Title: CHLRE_10g451900v5 threonine synthase, Chlamydomonas reinhardtii

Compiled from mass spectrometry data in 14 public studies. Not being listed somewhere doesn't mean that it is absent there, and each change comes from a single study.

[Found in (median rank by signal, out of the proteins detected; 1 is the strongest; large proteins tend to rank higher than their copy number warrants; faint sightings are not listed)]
cultured cells: #270 of 2600 (11 studies, middle half 110 to 330)

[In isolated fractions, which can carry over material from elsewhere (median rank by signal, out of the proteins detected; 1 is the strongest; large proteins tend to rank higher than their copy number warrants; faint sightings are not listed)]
cultured cells, thylakoids: #360 of 2200 (1 study)
cultured cells, membranes: #320 of 1800 (1 study)

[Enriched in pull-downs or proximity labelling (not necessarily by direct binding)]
anti-HA pull-downs of plastid ribosomes (uL5c-HA) from Chlamydomonas reinhardtii CC-1690 cells vs anti-HA pull-downs from Chlamydomonas reinhardtii CC-1690 cells without HA-tagged protein | uL5c-HA pull-down vs untagged control, both at 25 °C | 23-fold (n=3)
anti-HA pull-downs of plastid ribosomes (uL5c-HA) from Chlamydomonas reinhardtii CC-1690 cells vs anti-HA pull-downs from Chlamydomonas reinhardtii CC-1690 cells without HA-tagged protein | uL5c-HA pull-down vs untagged control, both after 15 min at 40 °C | 13-fold (n=3)
anti-HA pull-downs of plastid ribosomes (uL5c-HA) from Chlamydomonas reinhardtii CC-1690 cells vs anti-HA pull-downs from Chlamydomonas reinhardtii CC-1690 cells without HA-tagged protein | uL5c-HA pull-down vs untagged control, both after 180 min at 40 °C | 23-fold (n=3)